## F6T1A4 – Large ribosomal subunit protein uL11, Equus caballus

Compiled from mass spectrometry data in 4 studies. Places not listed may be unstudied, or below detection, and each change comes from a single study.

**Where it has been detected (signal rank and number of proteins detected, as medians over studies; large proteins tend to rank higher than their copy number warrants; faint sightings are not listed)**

endometrium: no. 170 of 2000 (1 study)
myofibroblasts: no. 360 of 3200 (1 study)
synovial fluid: no. 370 of 670 (1 study)
yolk sac fluid: no. 410 of 660 (1 study)